Caenorhabditis elegans rop-1 (RNA-binding protein RO60) [Q27274]

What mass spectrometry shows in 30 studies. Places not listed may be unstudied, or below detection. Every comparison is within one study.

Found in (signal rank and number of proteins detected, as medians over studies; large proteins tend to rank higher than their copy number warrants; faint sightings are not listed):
- young adult: rank 390 of 4900 (3 studies, 340 to 500)
- whole animal: rank 510 of 4700 (4 studies, 340 to 920)
- whole body: rank 740 of 5100 (7 studies, 470 to 950)
- L4 larva: rank 670 of 3800 (2 studies, 660 to 670)
- adult worm: rank 540 of 2100 (1 study)
- gonad: rank 630 of 2500 (1 study)
- whole organism: rank 790 of 3800 (7 studies, 190 to 1000)
- larva: rank 740 of 3300 (1 study)
- embryo: rank 620 of 1900 (1 study)
- intestine: rank 790 of 2100 (1 study)
- gravid adult: rank 990 of 3400 (1 study)
- dauer larva: rank 1000 of 3100 (1 study)
- whole worm: rank 840 of 1400 (1 study)

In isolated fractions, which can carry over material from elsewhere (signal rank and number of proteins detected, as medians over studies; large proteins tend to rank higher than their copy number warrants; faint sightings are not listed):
- whole-animal lysate, insoluble fraction: rank 300 of 2700 (1 study)
- whole animal, insoluble fraction: rank 470 of 3900 (1 study)
- whole-animal lysate, soluble fraction: rank 530 of 4000 (1 study)
- L4 larva, mitochondria: rank 1300 of 5900 (1 study)

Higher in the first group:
- adult day 10 vs adult day 1, in single whole adult Caenorhabditis elegans worms: 1.7× (n=10)
- adult day 5 vs adult day 1, in single whole adult Caenorhabditis elegans worms: 2.3× (n=11)
- L3 larvae (exiting dauer) vs dauer larvae, in whole daf-2(e1370) mutant Caenorhabditis elegans larvae: 1.6× (n=3)
- day 6 vs day 0, wild type, in insoluble protein aggregates from Caenorhabditis elegans: 2.6× (n=3)
- day 5 vs day 1 of adulthood, wild type, in whole adult C. elegans worms: 2.4× (n=4)
- day 15 vs day 1 of adulthood, wild type, in whole adult C. elegans worms: 2.2× (n=4)

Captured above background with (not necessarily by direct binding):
- Sip1 pull-down vs pre-immune serum control, at 20 °C, in antiserum co-immunoprecipitations from lysate of mixed-stage Caenorhabditis elegans worms: 3.3× (n=3)
- Hsp16.2 pull-down vs pre-immune serum control, at 20 °C, in antiserum co-immunoprecipitations from lysate of mixed-stage Caenorhabditis elegans worms: 3.4× (n=3)
- ENDU-2::EGFP pull-down vs control pull-down, in anti-GFP immunoprecipitates from Caenorhabditis elegans animals: 230× (n=2)